# Polar metabolites in E12.5 mouse embryonic liver after maternal saline injection (HILIC positive mode)

Livers were taken from mouse embryos at embryonic day 12.5, three hours after their pregnant mother received a saline injection as the control for a maternal immune activation experiment. At this stage the fetal liver is a major blood-forming organ. Polar metabolites were extracted in methanol, separated by HILIC and detected by Orbitrap mass spectrometry in positive ion mode.

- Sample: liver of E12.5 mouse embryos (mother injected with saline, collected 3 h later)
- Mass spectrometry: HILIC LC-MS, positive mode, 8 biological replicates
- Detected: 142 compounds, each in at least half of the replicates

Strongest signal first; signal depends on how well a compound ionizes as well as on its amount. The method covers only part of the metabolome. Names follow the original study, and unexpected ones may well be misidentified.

1. Betaine
2. Carnitine
3. Nicotinamide
4. Phosphocholine
5. Creatine
6. Choline
7. Glutathione
8. Glutamine
9. Glycerophosphocholine
10. CAR 2:0
11. Taurine
12. Proline
13. Pyroglutamic acid
14. Histidine
15. Hypoxanthine
16. Phenylalanine
17. Leucine
18. AMP
19. Stachydrine
20. Glutamic acid
21. 4-Aminobenzoic acid
22. Valine
23. Lysine
24. Alanine
25. CAR 4:0
26. Inosine
27. Pantothenic acid
28. CAR 3:0
29. Methionine
30. Tyrosine
31. Pipecolic acid
32. Deoxycarnitine
33. Threonine
34. Dimethylglycine
35. Glutathione disulfide
36. Isoleucine
37. Tryptophan
38. 4-Guanidinobutanoic acid
39. Dimethylarginine
40. CAR 5:0
41. trans-3-Indoleacrylic acid
42. Homoarginine
43. N6-Methyllysine
44. 1-Methylhistidine
45. Ophthalmic acid
46. S-Adenosylmethionine
47. S-Adenosylhomocysteine
48. N-Acetylglutamine
49. Thiamine
50. IMP
51. N6,N6,N6-Trimethyllysine
52. N2-Acetylornithine
53. Allysine
54. beta-Alanine
55. Cytidine
56. ADP-ribose
57. N1-Methyl-2-pyridone-5-carboxamide
58. Cytosine
59. 2-Hydroxycinnamic acid
60. SM 34:1;O2
61. 3-Methylhistidine
62. UMP
63. Ornithine
64. Serine
65. UDP-GlcNAc or UDP-GalNAc
66. Aspartic acid
67. Methionine sulfoxide
68. N-Benzylformamide
69. GMP
70. 1-Amino-2-propanol
71. Glycerol 3-phosphate
72. Phosphoethanolamine
73. N-Acetyllysine
74. 3-Ureidopropionic acid
75. Asparagine
76. Guanine
77. Glycine
78. Homocitrulline
79. Guanosine
80. Guanidinosuccinic acid
81. Tilarginine
82. gamma-Glu-Gln
83. Prolinamide
84. Vinylglycine
85. Saccharopine
86. Guanidoacetic acid
87. CMP
88. Citrulline
89. Uracil
90. Coenzyme A
91. Lysine lactam
92. 4-Hydroxybenzaldehyde
93. Argininosuccinic acid
94. LPC 16:1
95. FAD
96. Xanthosine
97. CDP-Ethanolamine
98. Kynurenine
99. Imidazoleacetic acid riboside
100. Thiamine monophosphate
101. Riboflavin
102. 1-Methyladenosine
103. Cysteine-glutathione disulfide
104. Coumarin
105. 2,6-Diaminopimelic acid
106. GDP
107. Glycerophosphoinositol
108. Sarcosine
109. Dihydroanticapsin
110. Prolylleucine
111. 7-Methylguanosine
112. Pro-Hyp
113. NAD+
114. Ala-Leu
115. Succinyladenosine
116. Benzoxazolone
117. 1-Carbapenem-3-carboxylic acid
118. Deoxycytidine
119. Xanthine
120. Cystathionine
121. 2-Formylphenylformamide
122. Formiminoglutamic acid
123. Uridine
124. N-Acetylasparagine
125. Glucose 6-phosphate
126. 4-(Methylthio)-2-oxobutyric acid
127. Hexose phosphate
128. 3-Phosphoglyceric acid
129. 5,10-Methylenetetrahydrofolic acid
130. 4-Pyridoxic acid
131. N,N-Dimethylarginine
132. Ribose 1-phosphate or Ribose 5-phosphate
133. 3-Methylinosine
134. N-Acetylarginine
135. Fructose 1,6-bisphosphate
136. GDP-mannose
137. Acetyl-CoA
138. Sorbitol
139. UDP-glucuronic acid
140. Phosphoenolpyruvic acid
141. Cystine
142. Citric acid

Betaine, carnitine, nicotinamide and phosphocholine are the most intense signals, and choline, glycerophosphocholine and glutathione are also prominent, in line with active methyl-donor, choline and redox metabolism. Some lower-ranked names, such as plant alkaloids or drugs, are probably isomers of endogenous metabolites that were matched by mass and retention time.